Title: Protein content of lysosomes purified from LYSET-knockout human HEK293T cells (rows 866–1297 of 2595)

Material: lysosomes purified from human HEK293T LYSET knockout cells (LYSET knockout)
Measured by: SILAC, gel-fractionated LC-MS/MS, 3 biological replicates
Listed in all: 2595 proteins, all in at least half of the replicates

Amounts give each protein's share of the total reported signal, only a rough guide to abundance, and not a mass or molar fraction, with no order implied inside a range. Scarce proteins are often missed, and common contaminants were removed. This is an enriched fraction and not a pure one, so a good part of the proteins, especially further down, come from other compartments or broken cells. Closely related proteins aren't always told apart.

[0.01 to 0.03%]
ABCC5	annotated in: basolateral cell membrane and Golgi
ABHD17A	annotated in: cell membrane and endosome membrane
ACAT2	annotated in: cytoplasm and cytosol
ACOT7	annotated in: cytoplasm and cytosol
ACTR1A	annotated in: cytoplasm and cytoskeleton
ACVR2B	annotated in: cell membrane
ADAMTS1	annotated in: secreted and extracellular space
ADSL
ADSS2	annotated in: cytoplasm and mitochondrion
AKR1B1	annotated in: cytoplasm
ALDH2	annotated in: mitochondrion
ALDH9A1	annotated in: cytoplasm and cytosol
ANXA11	annotated in: cytoplasm and melanosome
ANXA7
AP2A1	annotated in: cell membrane and membrane
AP2M1	annotated in: cell membrane and membrane
AP3B1	annotated in: cytoplasmic vesicle and clathrin-coated vesicle membrane
AP3D1	annotated in: cytoplasm and Golgi
AP3M1	annotated in: Golgi and cytoplasmic vesicle membrane
APEH	annotated in: cytoplasm
ARHGAP22	annotated in: cytoplasm and nucleus
ARHGDIA	annotated in: cytoplasm
ARL6IP5	annotated in: endoplasmic reticulum and cell membrane
ARPC4	annotated in: cytoplasm and cytoskeleton
ATAD3B	annotated in: mitochondrion
ATG9A	annotated in: preautophagosomal structure membrane and cytoplasmic vesicle
ATP13A2	annotated in: lysosome and late endosome membrane
ATP13A3	annotated in: recycling endosome membrane and early endosome membrane
ATP5F1D	annotated in: mitochondrion
ATP5PB	annotated in: mitochondrion
ATP5PD	annotated in: mitochondrion
ATP6V1F	annotated in: cytoplasmic vesicle and secretory vesicle
ATP7B	annotated in: Golgi and late endosome
ATRAID	annotated in: nucleus and cell membrane
AURKA	annotated in: cytoplasm and cytoskeleton
AURKB	annotated in: nucleus and chromosome
B3GAT3	annotated in: Golgi
B4DLN1, cDNA FLJ60124, highly similar to Mitochondrial dicarboxylate carrier
BLOC1S1	annotated in: mitochondrion and cytoplasm
BMPR1B	annotated in: cell membrane
BNIP3L	annotated in: nucleus and endoplasmic reticulum
BPNT1
BZW1
C1orf198	annotated in: cytoplasm
C3	annotated in: secreted and cell surface
CACHD1	annotated in: membrane
CADM1	annotated in: cell membrane and synapse
CAND1	annotated in: cytoplasm and nucleus
CAP1	annotated in: cell membrane
CAV1	annotated in: Golgi and cell membrane
CBR1	annotated in: cytoplasm
CBS	annotated in: cytoplasm and nucleus
CD55	annotated in: cell membrane and secreted
CDCA3	annotated in: cytoplasm and cytosol
CDK1	annotated in: nucleus and cytoplasm
CEP55	annotated in: cytoplasm and cytoskeleton
CFL2	annotated in: nucleus and cytoplasm
CHMP1A	annotated in: cytoplasm and endosome membrane
CHMP2A	annotated in: late endosome membrane and nucleus
CHMP5	annotated in: cytoplasm and cytosol
CISD2	annotated in: endoplasmic reticulum and mitochondrion
CKM	annotated in: cytoplasm
CLCN3	annotated in: early endosome membrane and late endosome membrane
CLN3	annotated in: lysosome and late endosome
CLN5	annotated in: lysosome and membrane
CLNS1A	annotated in: cytoplasm and cytosol
CLPTM1	annotated in: membrane
CLTA	annotated in: cytoplasmic vesicle membrane and membrane
CNN3
CNNM4	annotated in: cell membrane
CNPY2	annotated in: endoplasmic reticulum
CNTN1	annotated in: cell membrane
COMT	annotated in: cytoplasm and cell membrane
COPA	annotated in: cytoplasm and Golgi
COPB1	annotated in: cytoplasm and Golgi
COPG1	annotated in: cytoplasm and Golgi
COX5A	annotated in: mitochondrion
CPOX	annotated in: mitochondrion
CSK	annotated in: cytoplasm and cell membrane
CSNK2A2	annotated in: nucleus and cytoplasm
CTH	annotated in: cytoplasm
CUL3	annotated in: nucleus and Golgi
CYB5B	annotated in: mitochondrion
DAD1	annotated in: endoplasmic reticulum
DAGLB	annotated in: cell membrane
DARS1	annotated in: cytoplasm and cytosol
DCTN2	annotated in: cytoplasm and cytoskeleton
DDB1	annotated in: cytoplasm and nucleus
DDR2	annotated in: cell membrane
DDRGK1	annotated in: endoplasmic reticulum
DDX1	annotated in: nucleus and cytoplasm
DDX10	annotated in: cytoplasm and nucleus
DDX17	annotated in: nucleus and nucleolus
DHRS7	annotated in: endoplasmic reticulum
DIPK2A	annotated in: cytoplasmic vesicle and copi-coated vesicle
DLAT	annotated in: mitochondrion
DLL1	annotated in: apical cell membrane and cell junction
DLST	annotated in: mitochondrion and nucleus
DNAJB1	annotated in: cytoplasm and nucleus
DNAJC10	annotated in: endoplasmic reticulum
DNASE2	annotated in: lysosome
DPM1	annotated in: endoplasmic reticulum
DRG1	annotated in: nucleus and cytoplasm
E9PSI1, Transmembrane 9 superfamily member
ECHS1	annotated in: mitochondrion
EFNB1	annotated in: cell membrane and membrane raft
EIF3I	annotated in: cytoplasm
EIF4H	annotated in: cytoplasm and perinuclear region
EPB41L2	annotated in: cytoplasm and cytoskeleton
EPRS1	annotated in: cytoplasm and cytosol
ESYT2	annotated in: cell membrane and endoplasmic reticulum
ETF1	annotated in: cytoplasm
ETFA	annotated in: mitochondrion
FAM171A1	annotated in: cell membrane
FAR1	annotated in: peroxisome
FAR2	annotated in: peroxisome
FDPS	annotated in: cytoplasm
FGFR3	annotated in: cell membrane and cytoplasmic vesicle
FH	annotated in: mitochondrion and cytoplasm
FHL1	annotated in: cytoplasm and nucleus
FKBP8	annotated in: mitochondrion
FRAS1	annotated in: cell membrane
FUNDC2	annotated in: mitochondrion and nucleus
FYCO1	annotated in: cytoplasmic vesicle and autophagosome
GAL	annotated in: secreted
GALNT1	annotated in: Golgi and secreted
GDAP2
GLMP	annotated in: lysosome
GLO1
GOLGB1	annotated in: Golgi
GPR107	annotated in: cell membrane and Golgi
GRPEL1	annotated in: mitochondrion
GSK3A
GSK3B	annotated in: cytoplasm and nucleus
H2AZ1	annotated in: nucleus and chromosome
H2BC11	annotated in: nucleus and chromosome
HMGB1	annotated in: nucleus and chromosome
HMGCS1	annotated in: cytoplasm
HNRNPA2B1	annotated in: nucleus and nucleoplasm
HNRNPH1	annotated in: nucleus and nucleoplasm
HNRNPM	annotated in: nucleus and nucleolus
HPSE	annotated in: lysosome and secreted
HRAS	annotated in: cell membrane and Golgi
IDH2	annotated in: mitochondrion
IFNAR1	annotated in: cell membrane and late endosome
IGF1R	annotated in: cell membrane
IGSF8	annotated in: cell membrane
IMMT	annotated in: mitochondrion
INSR	annotated in: cell membrane and late endosome
IPO7	annotated in: cytoplasm and nucleus
KIAA0319L	annotated in: cytoplasmic granule membrane and Golgi
KIRREL1	annotated in: cell membrane
KLRG2	annotated in: membrane
KPNA3	annotated in: cytoplasm and nucleus
KTN1	annotated in: endoplasmic reticulum
KXD1	annotated in: lysosome
LAMB1	annotated in: secreted and extracellular space
LANCL1	annotated in: cytoplasm and cell membrane
LAP3	annotated in: cytoplasm
LETM1	annotated in: mitochondrion
LGALS3BP	annotated in: secreted and extracellular space
LGMN	annotated in: lysosome
LIFR	annotated in: cell membrane and secreted
LIN7C	annotated in: cell membrane and basolateral cell membrane
LMAN1	annotated in: endoplasmic reticulum and Golgi
LMBRD1	annotated in: endoplasmic reticulum and lysosome
LNPEP	annotated in: cell membrane and secreted
LONP1
LRP11	annotated in: membrane
LRP12	annotated in: membrane and coated pit
LRP6	annotated in: cell membrane and endoplasmic reticulum
LRRC57	annotated in: membrane
LTA4H	annotated in: cytoplasm
MANF	annotated in: secreted and endoplasmic reticulum
MAP2K2	annotated in: cytoplasm and membrane
MCOLN1	annotated in: late endosome membrane and lysosome
MGAT1	annotated in: Golgi and cytoplasm
MID1	annotated in: cytoplasm and cytoskeleton
MLEC	annotated in: endoplasmic reticulum
MOGS	annotated in: endoplasmic reticulum
MON1A
MREG	annotated in: apical cell membrane and melanosome membrane
MRPS22	annotated in: mitochondrion
MRPS27	annotated in: cytoplasm and mitochondrion
MTMR4	annotated in: early endosome membrane and recycling endosome membrane
MYDGF	annotated in: secreted and endoplasmic reticulum
MYO1C	annotated in: cytoplasm and nucleus
NACA	annotated in: cytoplasm and nucleus
NAGLU	annotated in: lysosome
NAGPA	annotated in: Golgi
NCAM1	annotated in: cell membrane and secreted
NCLN	annotated in: endoplasmic reticulum
NDC1	annotated in: nucleus and nuclear pore complex
NDRG2	annotated in: cytoplasm and perinuclear region
NDUFS1	annotated in: mitochondrion
NDUFS2	annotated in: mitochondrion
NHERF2	annotated in: endomembrane system and nucleus
NHLRC3	annotated in: secreted
NISCH	annotated in: cell membrane and cytoplasm
NKD2	annotated in: cell membrane and cytoplasm
NRAS	annotated in: cell membrane and Golgi
NRP2	annotated in: membrane and secreted
NSG1	annotated in: membrane and Golgi
NUP93	annotated in: nucleus and nuclear pore complex
OPA1	annotated in: mitochondrion
OSBP	annotated in: cytoplasm and cytosol
PACSIN3	annotated in: cytoplasm and cell membrane
PAFAH1B1	annotated in: cytoplasm and cytoskeleton
PALS2	annotated in: membrane
PANX1	annotated in: cell membrane and endoplasmic reticulum
PAQR3	annotated in: Golgi
PARK7	annotated in: cell membrane and cytoplasm
PCSK1N	annotated in: secreted and Golgi
PDCD10	annotated in: cytoplasm and Golgi
PDCD2	annotated in: nucleus
PDE9A	annotated in: cell projection and ruffle membrane
PEBP1	annotated in: cytoplasm
PFKL	annotated in: cytoplasm
PGAM5	annotated in: mitochondrion
PICALM	annotated in: cell membrane and membrane
PIK3R1
PIP4P1	annotated in: late endosome membrane and lysosome
PITPNB	annotated in: Golgi and endoplasmic reticulum
PKP4	annotated in: cell junction and desmosome
PLEKHA1	annotated in: cytoplasm and cell membrane
PLOD3	annotated in: rough endoplasmic reticulum and endoplasmic reticulum
PLPP1	annotated in: cell membrane and apical cell membrane
PNPT1	annotated in: cytoplasm and mitochondrion
POGLUT3	annotated in: endoplasmic reticulum
PPP1CA	annotated in: cytoplasm and nucleus
PPP1CB	annotated in: cytoplasm and nucleus
PPP1CC	annotated in: cytoplasm and nucleus
PPP2CB	annotated in: cytoplasm and nucleus
PRKAR1B	annotated in: cell membrane
PRMT5	annotated in: cytoplasm and nucleus
PRPS2
PSMA3	annotated in: cytoplasm and nucleus
PSMA6	annotated in: cytoplasm and nucleus
PSMB4	annotated in: cytoplasm and nucleus
PSMB5	annotated in: cytoplasm and nucleus
PSMB6	annotated in: cytoplasm and nucleus
PSMC5	annotated in: cytoplasm and nucleus
PSMC6	annotated in: cytoplasm and nucleus
PSMD13
PSMD2
PTP4A1	annotated in: cell membrane and early endosome
PTPN11	annotated in: cytoplasm and nucleus
PTPN23	annotated in: nucleus and cytoplasm
PTPRK
PTRH2	annotated in: mitochondrion
RAB29	annotated in: cell membrane and cytoplasm
RAB39A	annotated in: cell membrane and cytoplasmic vesicle
RABAC1	annotated in: cell membrane and cytoplasm
RAD23B	annotated in: nucleus and cytoplasm
RB1CC1	annotated in: nucleus and cytoplasm
RDX	annotated in: cell membrane and cytoplasm
RHOU	annotated in: cell membrane and Golgi
RNF19B	annotated in: cytoplasmic granule membrane and endoplasmic reticulum
RO60	annotated in: cytoplasm
RPL10A	annotated in: cytoplasm
RPL19	annotated in: cytoplasm
RPL22	annotated in: cytoplasm
RPL23A	annotated in: cytoplasm and nucleus
RPL3	annotated in: nucleus and nucleolus
RPL35	annotated in: cytoplasm
RPS14	annotated in: cytoplasm and nucleus
RPS16	annotated in: cytoplasm and nucleus
RPS19	annotated in: cytoplasm and nucleus
RPS25	annotated in: cytoplasm
RPS6	annotated in: cytoplasm and nucleus
RRAGB	annotated in: cytoplasm and lysosome
RRAS	annotated in: cell membrane
RRM1	annotated in: cytoplasm
RSPRY1	annotated in: secreted
RTCB	annotated in: nucleus and cytoplasm
RYK	annotated in: membrane and nucleus
SAR1B	annotated in: endoplasmic reticulum and Golgi
SCRIB	annotated in: cell membrane and cell junction
SDC4	annotated in: membrane and secreted
SDF4	annotated in: Golgi and cytoplasm
SEC62	annotated in: endoplasmic reticulum
SEPTIN11	annotated in: cytoplasm and cytoskeleton
SFT2D1	annotated in: membrane
SFT2D3	annotated in: membrane
SGCE	annotated in: cell membrane and sarcolemma
SH3GL1	annotated in: cytoplasm and early endosome membrane
SIGMAR1	annotated in: nucleus and cytoplasmic vesicle
SLC11A2
SLC19A2	annotated in: cell membrane
SLC22A5	annotated in: cell membrane and apical cell membrane
SLC23A2	annotated in: cell membrane
SLC31A1	annotated in: cell membrane and early endosome membrane
SLC35F2	annotated in: membrane
SLC38A7	annotated in: lysosome and cell projection
SLC38A9	annotated in: lysosome and late endosome membrane
SLC39A14	annotated in: cell membrane and apical cell membrane
SLC4A7
SLC52A2	annotated in: cell membrane
SLC6A6	annotated in: cell membrane
SMC4	annotated in: nucleus and cytoplasm
SMPDL3B	annotated in: secreted and cell membrane
SNX2	annotated in: early endosome membrane and cell projection
SPART	annotated in: cytoplasm and midbody
SPPL2B	annotated in: cell membrane and Golgi
SRC	annotated in: cell membrane and mitochondrion
SRI	annotated in: cytoplasm and sarcoplasmic reticulum membrane
SRM
SSR4	annotated in: endoplasmic reticulum
STAM	annotated in: cytoplasm and early endosome membrane
STAM2	annotated in: cytoplasm and early endosome membrane
STK26	annotated in: cytoplasm and Golgi
STT3B	annotated in: endoplasmic reticulum
STXBP2
SUMF2	annotated in: endoplasmic reticulum
SUMO3	annotated in: cytoplasm and nucleus
SUSD6	annotated in: membrane
TBK1	annotated in: cytoplasm
TECR	annotated in: endoplasmic reticulum
TFAM	annotated in: mitochondrion
TFG	annotated in: endoplasmic reticulum
TGFBR2	annotated in: cell membrane and membrane raft
TMED2	annotated in: cytoplasmic vesicle membrane and cytoplasmic vesicle
TMED5	annotated in: endoplasmic reticulum and Golgi
TMEM115	annotated in: Golgi
TMEM132A	annotated in: Golgi and endoplasmic reticulum
TMEM230	annotated in: membrane and Golgi
TMEM87A	annotated in: cell membrane and Golgi
TNIP1	annotated in: cytoplasm and nucleus
TOMM34	annotated in: cytoplasm and mitochondrion
TOMM40	annotated in: mitochondrion
TOR1AIP1
TRIM59	annotated in: endoplasmic reticulum
TRIP13
TTYH2	annotated in: cell membrane
TXNDC12	annotated in: endoplasmic reticulum
TYRO3	annotated in: cell membrane
UBE2M
UBQLN2	annotated in: cytoplasm and nucleus
UCHL1	annotated in: cytoplasm and endoplasmic reticulum
UXS1	annotated in: Golgi
VAC14	annotated in: endosome membrane and microsome membrane
VAMP4	annotated in: Golgi
VANGL2	annotated in: cell membrane
VAPA	annotated in: endoplasmic reticulum and cell membrane
VMA21	annotated in: endoplasmic reticulum and cytoplasmic vesicle
VPS37B	annotated in: late endosome membrane
VTA1	annotated in: cytoplasm and endosome membrane
VTI1A	annotated in: cytoplasmic vesicle and Golgi
WDR1	annotated in: cytoplasm and cytoskeleton
XRCC6	annotated in: nucleus and chromosome
YES1	annotated in: cell membrane and cytoplasm
ZC3HAV1	annotated in: cytoplasm and nucleus
ZDHHC18	annotated in: Golgi
ZNRF3	annotated in: cell membrane

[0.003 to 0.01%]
ALDH7A1	annotated in: cytoplasm and cytosol
ALG11	annotated in: endoplasmic reticulum
APEX1	annotated in: nucleus and nucleolus
APRT	annotated in: cytoplasm
ARF6	annotated in: cytoplasm and cytosol
ARL15
ARPC2	annotated in: cytoplasm and cytoskeleton
ARPC3	annotated in: cytoplasm and cytoskeleton
ATP2B4	annotated in: cell membrane and cell projection
ATP5MG	annotated in: mitochondrion
ATP9A	annotated in: early endosome membrane and recycling endosome membrane
B3GALT6	annotated in: Golgi
CD2AP	annotated in: cytoplasm and cytoskeleton
CHMP4A	annotated in: cytoplasmic vesicle membrane and late endosome membrane
CUL1
CYFIP1	annotated in: cytoplasm and perinuclear region
DENND11
EHD3	annotated in: recycling endosome membrane and cell membrane
EIF2S1	annotated in: cytoplasm and stress granule
EIF2S3	annotated in: cytoplasm and cytosol
EPHB1	annotated in: cell membrane and early endosome membrane
FLVCR1	annotated in: cell membrane and mitochondrion
FREM2	annotated in: cell membrane
GALK1
HARS1	annotated in: cytoplasm
HSPA4L	annotated in: cytoplasm and nucleus
IARS1	annotated in: cytoplasm and cytosol
IGSF3	annotated in: membrane
ILF2	annotated in: nucleus and nucleolus
KIAA1549	annotated in: membrane and cell projection
LIPA	annotated in: lysosome
MESD	annotated in: endoplasmic reticulum
MRI1	annotated in: nucleus and cytoplasm
MT-CO2	annotated in: mitochondrion
MTOR	annotated in: lysosome and endoplasmic reticulum
NCL	annotated in: nucleus and nucleolus
NID1	annotated in: secreted and extracellular space
OTUB1	annotated in: cytoplasm
PDCD5
PDLIM1	annotated in: cytoplasm and cytoskeleton
PEF1	annotated in: cytoplasm and endoplasmic reticulum
PKP2	annotated in: nucleus and cell junction
PLTP	annotated in: secreted and nucleus
PPA2	annotated in: mitochondrion
PPP3CA	annotated in: cytoplasm and cell membrane
PRKACB	annotated in: cytoplasm and cell membrane
PRKAG1
RAB12	annotated in: recycling endosome membrane and lysosome
RAP1A	annotated in: cell membrane and cytoplasm
RNF11	annotated in: early endosome and recycling endosome
RPL15	annotated in: cytoplasm
SDC2	annotated in: membrane
SEPTIN6	annotated in: cytoplasm and cytoskeleton
SGMS2	annotated in: cell membrane and Golgi
SLC25A1	annotated in: mitochondrion
SLC27A2	annotated in: endoplasmic reticulum and peroxisome
SLC33A1	annotated in: endoplasmic reticulum
SLC37A3	annotated in: endoplasmic reticulum and lysosome
SLC5A6	annotated in: cell membrane and apical cell membrane
SNX1	annotated in: endosome membrane and Golgi
SPCS3	annotated in: endoplasmic reticulum
SPTLC2	annotated in: endoplasmic reticulum
SRPRA	annotated in: endoplasmic reticulum
STRAP	annotated in: cytoplasm and nucleus
STX5	annotated in: endoplasmic reticulum and Golgi
SUGT1	annotated in: cytoplasm and nucleus
TBL2
TIMP3	annotated in: secreted and extracellular space
TMEM127	annotated in: cell membrane and cytoplasm
TMEM248	annotated in: membrane
TMEM63A	annotated in: lysosome and early endosome membrane
TOR1A	annotated in: endoplasmic reticulum and nucleus
TPT1	annotated in: cytoplasm
TRABD
TSPAN14	annotated in: cell membrane
UBQLN4	annotated in: nucleus and cytoplasm
USO1	annotated in: cytoplasm and cytosol
VPS16	annotated in: late endosome membrane and lysosome